# Mus musculus RNA-binding protein 8A (Rbm8a) [Q9CWZ3] (entries 1 to 202 of 404)

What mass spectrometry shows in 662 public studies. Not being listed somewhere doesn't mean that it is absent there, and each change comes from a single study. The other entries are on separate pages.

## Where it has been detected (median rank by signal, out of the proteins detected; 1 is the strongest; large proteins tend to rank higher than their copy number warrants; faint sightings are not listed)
• orthotopic ovarian tumor; no. 76 of 930 (1 study)
• lung adenocarcinoma cells; no. 250 of 5500 (1 study)
• pluripotent stem cells; no. 320 of 7000 (1 study)
• liver sinusoidal endothelial cells; no. 340 of 6500 (1 study)
• CGR8 cells; no. 340 of 6000 (1 study)
• bone marrow inflammatory monocytes; no. 410 of 6700 (1 study)
• peritoneal macrophages; no. 420 of 6800 (1 study)
• pancreatic epithelial cells; no. 390 of 5400 (1 study)
• neuroblastoma tumor; no. 500 of 8200 (2 studies, 390 to 600)
• cerebral microvessels; no. 260 of 2300 (1 study)
• forebrain excitatory neurons; no. 390 of 4700 (1 study)
• pre-B cells; no. 350 of 3000 (2 studies, 72 to 620)
• BMA3.1A7 cells; no. 490 of 5500 (1 study)
• CD4+ T cells; no. 520 of 6100 (9 studies, middle half 450 to 690)
• J774A.1 cells; no. 510 of 5900 (1 study)
• neural progenitor cells; no. 490 of 4600 (2 studies, 390 to 580)
• CD8+ T cells; no. 580 of 6500 (15 studies, middle half 410 to 650)
• hematopoietic progenitor cells; no. 580 of 6600 (1 study)
• spermatocytes; no. 610 of 7000 (1 study)
• natural killer cells; no. 500 of 4600 (2 studies, 460 to 530)
• tenocytes; no. 580 of 6200 (1 study)
• MEF cells; no. 550 of 5100 (1 study)
• femur; no. 620 of 6200 (1 study)
• pancreatic cancer cells; no. 660 of 7100 (1 study)
• mast cells; no. 640 of 6600 (1 study)
• marginal zone B cells; no. 570 of 4900 (1 study)
• splenic marginal zone B cells; no. 570 of 4900 (1 study)
• Pfa1 cells; no. 520 of 4100 (1 study)
• BV-2 cells; no. 640 of 6000 (5 studies, 260 to 1600)
• forearm bone; no. 660 of 6400 (1 study)
• immortalized bone marrow-derived macrophages; no. 550 of 4400 (5 studies, 250 to 2700)
• microglia; no. 620 of 5600 (10 studies, middle half 490 to 1400)
• IMG microglial cells; no. 730 of 7700 (2 studies, 640 to 810)
• leukemia stem cells; no. 640 of 6100 (2 studies, 610 to 680)
• cortical GFP-negative cells; no. 520 of 3900 (2 studies, 510 to 530)
• thymus; no. 770 of 7800 (3 studies, 470 to 800)
• pancreatic cancer organoids; no. 630 of 5100 (1 study)
• Neuro-2a cells; no. 640 of 5200 (4 studies, 560 to 2900)
• LSK hematopoietic stem and progenitor cells; no. 350 of 1500 (1 study)
• inhibitory forebrain neurons; no. 550 of 3800 (1 study)
• neural stem cells; no. 570 of 4000 (3 studies, 440 to 1200)
• retinal progenitor cells; no. 620 of 4700 (1 study)
• RIL-175 cells; no. 400 of 1900 (1 study)
• embryonic stem cells; no. 650 of 5000 (25 studies, middle half 490 to 820)
• pelvis; no. 720 of 6100 (1 study)
• splenic red pulp macrophages; no. 740 of 6400 (1 study)
• cortical cultures; no. 490 of 2700 (2 studies, 91 to 900)
• spleen B cells; no. 740 of 5900 (2 studies, 640 to 850)
• AML cells; no. 720 of 5600 (1 study)
• preCFU-E bone marrow progenitors; no. 640 of 4400 (1 study)
• small cell lung cancer cells; no. 750 of 5700 (1 study)
• rod photoreceptors; no. 330 of 1100 (1 study)
• CLU177 cells; no. 660 of 4100 (1 study)
• cancer-associated fibroblasts; no. 770 of 5500 (1 study)
• lineage-negative bone marrow cells; no. 660 of 4000 (1 study)
• γδT17 cells; no. 810 of 6100 (1 study)
• naive CD8+ T cells; no. 730 of 4700 (2 studies, 370 to 1100)
• muscle stem cells; no. 810 of 5900 (2 studies, 750 to 880)
• ovary; no. 910 of 6900 (2 studies, 770 to 1100)
• posterior presomitic mesoderm; no. 940 of 7400 (1 study)
• induced regulatory T cells; no. 700 of 3800 (1 study)
• hepatoma cells; no. 1100 of 8600 (1 study)
• C2C12 cells; no. 880 of 6100 (2 studies, 700 to 1100)
• spleen; no. 890 of 6100 (13 studies, middle half 780 to 1500)
• bone marrow pro/pre-B cells; no. 740 of 4200 (1 study)
• preMegE bone marrow progenitors; no. 750 of 4200 (1 study)
• cultured microglia; no. 970 of 7000 (1 study)
• anterior presomitic mesoderm; no. 1000 of 7500 (1 study)
• Hoxb8 progenitor cells; no. 810 of 4800 (1 study)
• spermatogonia; no. 910 of 5900 (2 studies, 850 to 960)
• Hoxb8-FL cells; no. 600 of 2600 (1 study)
• somites; no. 1000 of 7500 (1 study)
• bone marrow; no. 1000 of 7600 (2 studies, 900 to 1200)
• activated B cells; no. 1100 of 7800 (2 studies, 680 to 1400)
• spleen T cells; no. 690 of 3300 (1 study)
• cardiac outflow tract; no. 950 of 6200 (1 study)
• embryonic cerebral cortex; no. 950 of 6200 (2 studies, 820 to 1100)
• tail tendon; no. 590 of 2300 (1 study)
• Hepa 1-6 cells; no. 950 of 6100 (2 studies, 500 to 1400)
• paw skin; no. 1000 of 6900 (2 studies, 950 to 1100)
• liver-recruited macrophages; no. 840 of 4600 (1 study)
• blood progenitor cells; no. 1100 of 8300 (1 study)
• B cells; no. 970 of 6000 (3 studies, 750 to 4400)
• round spermatids; no. 980 of 6100 (2 studies, 830 to 1100)
• renal proximal tubule cells; no. 580 of 2000 (1 study)
• cerebellum; no. 1000 of 6000 (7 studies, 700 to 1500)
• cytotoxic T cells; no. 1100 of 6600 (5 studies, 960 to 1200)
• Ba/F3 cells; no. 930 of 4900 (3 studies, 860 to 1100)
• activated splenocytes; no. 940 of 5000 (1 study)
• spinal cord stem cell cultures; no. 930 of 4900 (1 study)
• neocortex; no. 960 of 5100 (1 study)
• intestinal epithelial cells; no. 1100 of 7300 (1 study)
• dentate gyrus granule cell layer; no. 820 of 3700 (1 study)
• Hoxb8-derived macrophages; no. 970 of 5100 (2 studies, 930 to 1000)
• trachea; no. 480 of 1300 (1 study)
• podocytes; no. 800 of 3500 (1 study)
• neural retina; no. 1100 of 6200 (2 studies, 540 to 1600)
• cortical cultures (Mus musculus with Human alphaherpesvirus 1); no. 870 of 4100 (1 study)
• kidney medullary cells; no. 890 of 4200 (1 study)
• embryonic fibroblasts; no. 960 of 4800 (26 studies, middle half 730 to 1500)
• head; no. 1000 of 5800 (1 study)
• Paneth cells (Mus musculus with Salmonella enterica); no. 940 of 4600 (1 study)
• naive CD4+ T cells; no. 820 of 3500 (4 studies, 410 to 1000)
• mesangial cells; no. 830 of 3500 (1 study)
• alveolar macrophages; no. 890 of 4000 (1 study)
• gastruloids; no. 1000 of 5000 (1 study)
• spinal cord macrophages; no. 1300 of 8400 (1 study)
• blood myeloid cells; no. 1100 of 6000 (1 study)
• Paneth cells; no. 960 of 4600 (1 study)
• glomerular endothelial cells; no. 900 of 4000 (1 study)
• RAW264.7 cells; no. 990 of 4900 (5 studies, 420 to 1400)
• mammary tumor cells; no. 750 of 2800 (2 studies, 690 to 810)
• NIH-3T3 cells; no. 970 of 4600 (8 studies, middle half 770 to 1100)
• activated CD4+ T cells; no. 980 of 4600 (2 studies, 880 to 1100)
• mIMCD-3 cells; no. 1000 of 5100 (2 studies, 720 to 1400)
• granulosa cells; no. 840 of 3200 (1 study)
• T cells; no. 1100 of 5100 (4 studies, 460 to 2000)
• lung neutrophils; no. 970 of 4200 (1 study)
• intestine; no. 1200 of 6000 (4 studies, 440 to 1900)
• primary myoblasts; no. 1100 of 5000 (2 studies, 880 to 1300)
• large intestine; no. 1300 of 7300 (1 study)
• small intestine epithelium; no. 1000 of 4200 (2 studies, 660 to 1300)
• activated T cells; no. 730 of 2300 (1 study)
• C2C12 myoblasts; no. 640 of 1700 (1 study)
• morula; no. 1000 of 4300 (2 studies, 390 to 1700)
• immortalized macrophages; no. 910 of 3400 (2 studies, 600 to 1200)
• fibroblasts; no. 1300 of 6400 (2 studies, 1200 to 1400)
• retina; no. 970 of 3800 (12 studies, middle half 790 to 1200)
• jejunum; no. 1200 of 5400 (3 studies, 540 to 1600)
• T-cell blasts; no. 1000 of 4100 (1 study)
• forebrain; no. 1400 of 7600 (1 study)
• Th2 cells; no. 1400 of 7200 (2 studies, 1100 to 1600)
• intestinal organoids; no. 1100 of 4600 (3 studies, 660 to 1900)
• skin; no. 1200 of 5400 (2 studies, 980 to 1400)
• LM3 cells; no. 1200 of 5800 (1 study)
• calvaria; no. 1100 of 4600 (1 study)
• iKras PDAC cells; no. 1200 of 5100 (1 study)
• AML12 cells; no. 1100 of 4100 (3 studies, 680 to 1300)
• MutuDC cells; no. 1300 of 6400 (1 study)
• E0771 cells; no. 1300 of 6000 (1 study)
• testis; no. 1200 of 5200 (9 studies, middle half 910 to 1500)
• EpH4 cells; no. 710 of 1800 (1 study)
• hematopoietic stem cells; no. 670 of 1500 (3 studies, 490 to 710)
• colon epithelium (Mus musculus with Citrobacter rodentium); no. 1400 of 6300 (1 study)
• Hoxb8-derived neutrophils; no. 1100 of 3900 (1 study)
• brain endothelial cells; no. 1200 of 4900 (4 studies, 770 to 2200)
• peritoneal exudate cells; no. 1200 of 4700 (1 study)
• splenic CD4+ T cells; no. 740 of 1700 (1 study)
• blastocyst; no. 1200 of 4400 (3 studies, 1000 to 2700)
• bone marrow monocytes; no. 1200 of 4100 (1 study)
• oocytes and preimplantation embryos; no. 930 of 2600 (1 study)
• B16-F10 cells; no. 1600 of 7400 (1 study)
• pancreatic islets; no. 1400 of 5900 (5 studies, 640 to 2100)
• lung tumor-derived cells; no. 780 of 1800 (1 study)
• C2C12 myotubes; no. 1100 of 3700 (4 studies, 640 to 1600)
• lymph node T cells; no. 1600 of 7000 (1 study)
• kidney glomerulus; no. 1700 of 8800 (1 study)
• lung tumor; no. 1300 of 5000 (2 studies, 1100 to 1600)
• pancreas; no. 1600 of 7400 (2 studies, 1600 to 1700)
• lung endothelial cells; no. 570 of 900 (1 study)
• embryo; no. 1400 of 5700 (1 study)
• MIN6 cells; no. 1400 of 5600 (2 studies, 1300 to 1600)
• CT26 cells; no. 890 of 2100 (1 study)
• bone marrow neutrophils; no. 1200 of 4000 (3 studies, 420 to 1500)
• hippocampal CA pyramidal cell layer; no. 1200 of 3800 (1 study)
• MPC3 cells; no. 1000 of 2500 (1 study)
• blood basophils; no. 1200 of 3700 (1 study)
• glomeruli; no. 2000 of 9700 (1 study)
• cornea; no. 700 of 1100 (1 study)
• bone marrow-derived macrophages; no. 1600 of 5600 (10 studies, middle half 1200 to 2100)
• sublingual gland; no. 1300 of 3900 (1 study)
• superior mesenteric artery; no. 1100 of 2400 (1 study)
• bone marrow-derived dendritic cells; no. 1200 of 2900 (2 studies, 570 to 1800)
• bEnd.3 cells; no. 1600 of 5300 (2 studies, 1500 to 1700)
• small intestine; no. 1700 of 6000 (2 studies, 1400 to 2000)
• lung; no. 1600 of 5000 (21 studies, middle half 1100 to 1800)
• Th17 cells; no. 1500 of 4600 (2 studies, 900 to 2100)
• cortical projection neurons; no. 830 of 1400 (1 study)
• glomerulus; no. 1400 of 4200 (5 studies, 650 to 2200)
• osteoclasts; no. 1300 of 3400 (1 study)
• RAW264.7 cells (Mus musculus with Streptococcus suis); no. 1200 of 2800 (1 study)
• cardiac endothelial cells; no. 1000 of 2100 (1 study)
• embryo head; no. 1900 of 7400 (1 study)
• cortical neurons; no. 1700 of 5800 (6 studies, 780 to 5700)
• back skin; no. 1400 of 3600 (1 study)
• dorsal root ganglion; no. 2000 of 7900 (3 studies, 1900 to 2500)
• skin fibroblasts; no. 1700 of 5400 (1 study)
• 3T3-L1 adipocytes; no. 1100 of 2200 (1 study)
• preosteoclasts; no. 1700 of 5600 (1 study)
• calvarial osteoblasts; no. 1600 of 4800 (1 study)
• thoracic aorta; no. 2100 of 7900 (1 study)
• stomach; no. 2100 of 7700 (3 studies, 1200 to 2200)
• NCU10K cells; no. 1400 of 3600 (1 study)
• colon; no. 1400 of 3700 (10 studies, middle half 1400 to 1700)
• peritoneal mast cells; no. 1700 of 4700 (1 study)
• epididymal white adipose tissue; no. 1800 of 5500 (4 studies, 1500 to 3300)
• gonadal white adipocytes; no. 2100 of 7600 (1 study)
• B16 cells; no. 1800 of 5600 (1 study)
• 8-cell embryo; no. 1600 of 3900 (2 studies, 1400 to 1800)
• gonadal adipose tissue; no. 2000 of 6400 (1 study)
• muscle satellite cells; no. 1300 of 2700 (1 study)
• visceral adipose tissue; no. 2000 of 6300 (2 studies, 1000 to 3100)